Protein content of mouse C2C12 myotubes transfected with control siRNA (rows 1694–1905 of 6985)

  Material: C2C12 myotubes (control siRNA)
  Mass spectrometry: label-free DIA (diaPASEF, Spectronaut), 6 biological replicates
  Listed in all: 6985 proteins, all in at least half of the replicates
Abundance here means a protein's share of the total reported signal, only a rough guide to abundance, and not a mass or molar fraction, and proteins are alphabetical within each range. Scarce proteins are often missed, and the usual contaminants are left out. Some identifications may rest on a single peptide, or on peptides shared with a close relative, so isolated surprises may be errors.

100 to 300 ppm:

| gene name | accession | description |
| --- | --- | --- |
| Aldh1l2 | Q8K009 | Mitochondrial 10-formyltetrahydrofolate dehydrogenase |
| Ankrd1 | Q9CR42 | Ankyrin repeat domain-containing protein 1 |
| Cbr2 | P08074 | Carbonyl reductase [NADPH] 2 |
| Ccdc51 | Q3URS9 | Mitochondrial potassium channel |
| Cep295 | Q8BQ48 | Centrosomal protein of 295 kDa |
| Crip2 | Q9DCT8 | Cysteine-rich protein 2 |
| Cybc1 | Q3TYS2 | Cytochrome b-245 chaperone 1 |
| Gtf2i | Q9ESZ8 | General transcription factor II-I |
| Hgs | Q99LI8 | Hepatocyte growth factor-regulated tyrosine kinase substrate |
| Islr | Q6GU68 | Immunoglobulin superfamily containing leucine-rich repeat protein |
| Lsm6 | P62313 | U6 snRNA-associated Sm-like protein LSm6 |
| Mccc1 | Q99MR8 | Methylcrotonoyl-CoA carboxylase subunit alpha, mitochondrial |
| Memo1 | Q91VH6 | Protein MEMO1 |
| Myl12a | Q6ZWQ9 | Myosin, light chain 12A, regulatory, non-sarcomeric |
| Ndufaf2 | Q59J78 | NADH dehydrogenase [ubiquinone] 1 alpha subcomplex assembly factor 2 |
| Nhp2 | Q9CRB2 | H/ACA ribonucleoprotein complex subunit 2 |
| Ppih | A2BGI8 | Peptidyl-prolyl cis-trans isomerase |
| Sec61a1 | P61620 | Protein transport protein Sec61 subunit alpha isoform 1 |
| Snrpd1 | P62315 | Small nuclear ribonucleoprotein Sm D1 |
| Xpo1 | Q6P5F9 | Exportin-1 |
| Znf326 | O88291 | DBIRD complex subunit ZNF326 |

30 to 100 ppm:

| gene | accession | protein name |
| --- | --- | --- |
| Aars1 | Q8BGQ7 | Alanine--tRNA ligase, cytoplasmic |
| Abr | Q5SSL4 | Active breakpoint cluster region-related protein |
| Acad8 | Q9D7B6 | Isobutyryl-CoA dehydrogenase, mitochondrial |
| Acbd3 | Q8BMP6 | Golgi resident protein GCP60 |
| Actl6a | Q9Z2N8 | Actin-like protein 6A |
| Ahsa1 | Q8BK64 | Activator of 90 kDa heat shock protein ATPase homolog 1 |
| Aldoart1 | A6ZI46 | Fructose-bisphosphate aldolase |
| Ano10 | Q8BH79 | Anoctamin-10 |
| Ap3b1 | Q9Z1T1 | AP-3 complex subunit beta-1 |
| Arfgap1 | Q9EPJ9 | ADP-ribosylation factor GTPase-activating protein 1 |
| Arl1 | P61211 | ADP-ribosylation factor-like protein 1 |
| Asph | A2AL78 | Aspartyl/asparaginyl beta-hydroxylase |
| Atxn10 | P28658 | Ataxin-10 |
| Atxn2 | O70305 | Ataxin-2 |
| B4gat1 | Q8BWP8 | Beta-1,4-glucuronyltransferase 1 |
| Bcl2l1 | Q64373 | Bcl-2-like protein 1 |
| Bnip1 | Q6QD59 | Vesicle transport protein SEC20 |
| Btf3l4 | Q9CQH7 | Transcription factor BTF3 homolog 4 |
| Cand2 | Q6ZQ73 | Cullin-associated NEDD8-dissociated protein 2 |
| Capn2 | O08529 | Calpain-2 catalytic subunit |
| Carhsp1 | Q9CR86 | Calcium-regulated heat stable protein 1 |
| Cars1 | Q9ER72 | Cysteine--tRNA ligase, cytoplasmic |
| Cbx5 | Q61686 | Chromobox protein homolog 5 |
| Ccar1 | Q8CH18 | Cell division cycle and apoptosis regulator protein 1 |
| Cdc37 | Q61081 | Hsp90 co-chaperone Cdc37 |
| Chpt1 | Q8C025 | Cholinephosphotransferase 1 |
| Cisd2 | Q9CQB5 | CDGSH iron-sulfur domain-containing protein 2 |
| Clpb | Q60649 | Mitochondrial disaggregase |
| Clybl | Q8R4N0 | Citramalyl-CoA lyase, mitochondrial |
| Cnih4 | Q9CX13 | Protein cornichon homolog 4 |
| Cnn2 | Q08093 | Calponin-2 |
| Col1a2 | Q01149 | Collagen alpha-2(I) chain |
| Col5a1 | O88207 | Collagen alpha-1(V) chain |
| Cops3 | O88543 | COP9 signalosome complex subunit 3 |
| Coq4 | Q8BGB8 | Ubiquinone biosynthesis protein COQ4 homolog, mitochondrial |
| Coq5 | Q9CXI0 | 2-methoxy-6-polyprenyl-1,4-benzoquinol methylase, mitochondrial |
| Coro1b | Q9WUM3 | Coronin-1B |
| Cox20 | Q9D7J4 | Cytochrome c oxidase assembly protein COX20, mitochondrial |
| Crtap | Q9CYD3 | Cartilage-associated protein |
| Ctnnal1 | O88327 | Alpha-catulin |
| Cul4a | Q3TCH7 | Cullin-4A |
| D2hgdh | Q8CIM3 | D-2-hydroxyglutarate dehydrogenase, mitochondrial |
| Ddx23 | D3Z0M9 | DEAD (Asp-Glu-Ala-Asp) box polypeptide 23 |
| Dguok | Q9QX60 | Deoxyguanosine kinase, mitochondrial |
| Dhodh | O35435 | Dihydroorotate dehydrogenase (quinone), mitochondrial |
| Dnajc13 | D4AFX7 | DnaJ heat shock protein family (Hsp40) member C13 |
| Dnajc3 | Q91YW3 | DnaJ homolog subfamily C member 3 |
| Dync1li2 | Q6PDL0 | Cytoplasmic dynein 1 light intermediate chain 2 |
| Ecsit | A0A0R4J174 | Evolutionarily conserved-signaling intermediate in Toll pathway, mitochondrial |
| Eea1 | Q8BL66 | Early endosome antigen 1 |
| Eif4h | Q9WUK2 | Eukaryotic translation initiation factor 4H |
| Eif6 | O55135 | Eukaryotic translation initiation factor 6 |
| Elmod2 | Q8BGF6 | ELMO domain-containing protein 2 |
| Elob | P62869 | Elongin-B |
| Emc6 | Q9CQW0 | ER membrane protein complex subunit 6 |
| Epb41l3 | Q9WV92 | Band 4.1-like protein 3 |
| Ermp1 | Q3UVK0 | Endoplasmic reticulum metallopeptidase 1 |
| Fam120c | Q8C3F2 | Constitutive coactivator of PPAR-gamma-like protein 2 |
| Far1 | Q922J9 | Fatty acyl-CoA reductase 1 |
| Farsa | Q8C0C7 | Phenylalanine--tRNA ligase alpha subunit |
| Fbln2 | P37889 | Fibulin-2 |
| Fhl3 | Q9R059 | Four and a half LIM domains protein 3 |
| Fkbp4 | P30416 | Peptidyl-prolyl cis-trans isomerase FKBP4 |
| Fzd7 | Q61090 | Frizzled-7 |
| Gcsh | Q91WK5 | Glycine cleavage system H protein, mitochondrial |
| Gfm2 | Q8R2Q4 | Ribosome-releasing factor 2, mitochondrial |
| Gna13 | P27601 | Guanine nucleotide-binding protein subunit alpha-13 |
| Gosr2 | O35166 | Golgi SNAP receptor complex member 2 |
| Grb2 | Q60631 | Growth factor receptor-bound protein 2 |
| Gyg1 | Q9R062 | Glycogenin-1 |
| H6pd | Q8CFX1 | GDH/6PGL endoplasmic bifunctional protein |
| Hdhd5 | Q91WM2 | Haloacid dehalogenase-like hydrolase domain-containing 5 |
| Hmgb2 | P30681 | High mobility group protein B2 |
| Hnrnph1 | O35737 | Heterogeneous nuclear ribonucleoprotein H |
| Hspa13 | Q8BM72 | Heat shock 70 kDa protein 13 |
| Igf2r | Q07113 | Cation-independent mannose-6-phosphate receptor |
| Inppl1 | Q6P549 | Phosphatidylinositol 3,4,5-trisphosphate 5-phosphatase 2 |
| Iqgap1 | Q9JKF1 | Ras GTPase-activating-like protein IQGAP1 |
| Irf2bpl | Q8K3X4 | Probable E3 ubiquitin-protein ligase IRF2BPL |
| Isyna1 | Q9JHU9 | Inositol-3-phosphate synthase 1 |
| Klhl31 | G3X9D8 | Kelch-like protein 31 |
| Kpna1 | Q60960 | Importin subunit alpha-5 |
| Lamb1 | P02469 | Laminin subunit beta-1 |
| Laptm4a | E9QLR3 | Lysosomal-associated transmembrane protein 4A |
| Lemd3 | Q9WU40 | Inner nuclear membrane protein Man1 |
| Lrrc47 | Q505F5 | Leucine-rich repeat-containing protein 47 |
| Mapre1 | Q61166 | Microtubule-associated protein RP/EB family member 1 |
| Marchf5 | Q3KNM2 | E3 ubiquitin-protein ligase MARCHF5 |
| Mcm2 | P97310 | DNA replication licensing factor MCM2 |
| Metap2 | O08663 | Methionine aminopeptidase 2 |
| Mff | E0CYB9 | Mitochondrial fission factor |
| Minpp1 | Q9Z2L6 | Multiple inositol polyphosphate phosphatase 1 |
| Mix23 | Q8R3Q6 | Protein MIX23 |
| Mmab | Q9D273 | Corrinoid adenosyltransferase MMAB |
| Mrpl1 | Q99N96 | Large ribosomal subunit protein uL1m |
| Mrpl19 | Q9D338 | Large ribosomal subunit protein bL19m |
| Mrpl41 | Q9CQN7 | Large ribosomal subunit protein mL41 |
| Mrpl45 | Q9D0Q7 | Large ribosomal subunit protein mL45 |
| Mrps31 | Q61733 | Small ribosomal subunit protein mS31 |
| Mtnd5 | P03921 | NADH-ubiquinone oxidoreductase chain 5 |
| Mycbp | Q9EQS3 | c-Myc-binding protein |
| Myom3 | A2ABU4 | Myomesin-3 |
| Myorg | Q69ZQ1 | Myogenesis-regulating glycosidase |
| Napg | Q9CWZ7 | Gamma-soluble NSF attachment protein |
| Ndufa6 | Q9CQZ5 | NADH dehydrogenase [ubiquinone] 1 alpha subcomplex subunit 6 |
| Nfs1 | Q9Z1J3 | Cysteine desulfurase |
| Nipsnap3b | Q9CQE1 | Protein NipSnap homolog 3B |
| Nop2 | E9QN31 | Probable 28S rRNA (cytosine-C(5))-methyltransferase |
| Nt5c | Q9JM14 | 5'(3')-deoxyribonucleotidase, cytosolic type |
| Nudt9 | Q8BVU5 | ADP-ribose pyrophosphatase, mitochondrial |
| Numa1 | E9Q7G0 | Nuclear mitotic apparatus protein 1 |
| Nup153 | E9Q3G8 | Nuclear pore complex protein Nup153 |
| Os9 | Q8K2C7 | Protein OS-9 |
| Otub1 | Q7TQI3 | Ubiquitin thioesterase OTUB1 |
| Pafah1b1 | P63005 | Platelet-activating factor acetylhydrolase IB subunit beta |
| Palld | Q9ET54 | Palladin |
| Pcolce | Q61398 | Procollagen C-endopeptidase enhancer 1 |
| Pdlim2 | Q8R1G6 | PDZ and LIM domain protein 2 |
| Pdpr | Q7TSQ8 | Pyruvate dehydrogenase phosphatase regulatory subunit, mitochondrial |
| Peg3 | Q3URU2 | Paternally-expressed gene 3 protein |
| Pi4ka | E9Q3L2 | Phosphatidylinositol 4-kinase alpha |
| Plpp1 | Q61469 | Phospholipid phosphatase 1 |
| Pon2 | Q62086 | Serum paraoxonase/arylesterase 2 |
| Porcn | Q9JJJ7 | Protein-serine O-palmitoleoyltransferase porcupine |
| Ppig | A2AR02 | Peptidyl-prolyl cis-trans isomerase G |
| Ppox | P51175 | Protoporphyrinogen oxidase |
| Ppp2r2a | Q6P1F6 | Serine/threonine-protein phosphatase 2A 55 kDa regulatory subunit B alpha isoform |
| Prkar2a | A0A0A6YX73 | cAMP-dependent protein kinase type II-alpha regulatory subunit |
| Prrc1 | Q3UPH1 | Protein PRRC1 |
| Rabac1 | Q9Z0S9 | Prenylated Rab acceptor protein 1 |
| Rad23a | P54726 | UV excision repair protein RAD23 homolog A |
| Raly | Q64012 | RNA-binding protein Raly |
| Ranbp2 | Q9ERU9 | E3 SUMO-protein ligase RanBP2 |
| Rbfox3 | Q8BIF2 | RNA binding protein fox-1 homolog 3 |
| Rhot1 | Q8BG51 | Mitochondrial Rho GTPase 1 |
| Rnf13 | O54965 | E3 ubiquitin-protein ligase RNF13 |
| Rnps1 | Q99M28 | RNA-binding protein with serine-rich domain 1 |
| Rsl1d1 | Q8BVY0 | Ribosomal L1 domain-containing protein 1 |
| Rufy1 | Q8BIJ7 | RUN and FYVE domain-containing protein 1 |
| Samhd1 | Q60710 | Deoxynucleoside triphosphate triphosphohydrolase SAMHD1 |
| Sar1b | Q9CQC9 | Small COPII coat GTPase SAR1B |
| Scarb1 | Q61009 | Scavenger receptor class B member 1 |
| Sec23ip | Q6NZC7 | SEC23-interacting protein |
| Skp1 | Q9WTX5 | S-phase kinase-associated protein 1 |
| Slc2a6 | Q3UDF0 | Solute carrier family 2, facilitated glucose transporter member 6 |
| Slc38a2 | Q8CFE6 | Sodium-coupled neutral amino acid symporter 2 |
| Smc1a | Q9CU62 | Structural maintenance of chromosomes protein 1A |
| Smchd1 | Q6P5D8 | Structural maintenance of chromosomes flexible hinge domain-containing protein 1 |
| Snrpc | Q62241 | U1 small nuclear ribonucleoprotein C |
| Snx27 | Q3UHD6 | Sorting nexin-27 |
| Soat1 | Q61263 | Sterol O-acyltransferase 1 |
| Specc1l | Q2KN98 | Cytospin-A |
| Speg | E9QQ25 | Striated muscle-specific serine/threonine-protein kinase |
| Srp14 | P16254 | Signal recognition particle 14 kDa protein |
| Srp54 | P14576 | Signal recognition particle subunit SRP54 |
| Srpk2 | O54781 | SRSF protein kinase 2 |
| Srsf9 | Q9D0B0 | Serine/arginine-rich splicing factor 9 |
| Stt3b | Q3TDQ1 | Dolichyl-diphosphooligosaccharide--protein glycosyltransferase subunit STT3B |
| Stub1 | Q9WUD1 | E3 ubiquitin-protein ligase CHIP |
| Stx16 | Q8BVI5 | Syntaxin-16 |
| Stx4 | P70452 | Syntaxin-4 |
| Suox | Q8R086 | Sulfite oxidase, mitochondrial |
| Supt4h1a/Supt4h1b | P63271 | Transcription elongation factor SPT4-A |
| Thoc1 | Q8R3N6 | THO complex subunit 1 |
| Tial1 | P70318 | Nucleolysin TIAR |
| Timm29 | Q8BGX2 | Mitochondrial import inner membrane translocase subunit Tim29 |
| Timm8b | P62077 | Mitochondrial import inner membrane translocase subunit Tim8 B |
| Tmem11 | Q8BK08 | Transmembrane protein 11, mitochondrial |
| Tmem182 | B2RVY9 | Transmembrane protein 182 |
| Tmem214 | Q8BM55 | Transmembrane protein 214 |
| Tmem256 | Q5F285 | Transmembrane protein 256 |
| Tmem38a | Q3TMP8 | Trimeric intracellular cation channel type A |
| Tmem65 | Q4VAE3 | Transmembrane protein 65 |
| Tmx2 | Q9D710 | Thioredoxin-related transmembrane protein 2 |
| Tpbg | Q9Z0L0 | Trophoblast glycoprotein |
| Tppp3 | Q9CRB6 | Tubulin polymerization-promoting protein family member 3 |
| Trip12 | G5E870 | E3 ubiquitin-protein ligase TRIP12 |
| Tspan3 | Q9QY33 | Tetraspanin-3 |
| Ubqln1 | Q8R317 | Ubiquilin-1 |
| Ubr4 | A2AN08 | E3 ubiquitin-protein ligase UBR4 |
| Ubtf | A2AWT6 | Nucleolar transcription factor 1 |
| Uchl5 | Q9WUP7 | Ubiquitin carboxyl-terminal hydrolase isozyme L5 |
| Ugdh | O70475 | UDP-glucose 6-dehydrogenase |
| Usp28 | Q5I043 | Ubiquitin carboxyl-terminal hydrolase 28 |
| Usp7 | E9PXY8 | Ubiquitin carboxyl-terminal hydrolase 7 |
| Vasn | Q9CZT5 | Vasorin |
| Vkorc1l1 | Q6TEK5 | Vitamin K epoxide reductase complex subunit 1-like protein 1 |
| Xpnpep1 | Q3UE92 | Xaa-Pro aminopeptidase 1 |
| Xrn2 | Q9DBR1 | 5'-3' exoribonuclease 2 |
| Yars2 | Q8BYL4 | Tyrosine--tRNA ligase, mitochondrial |
| Zfpl1 | Q9DB43 | Zinc finger protein-like 1 |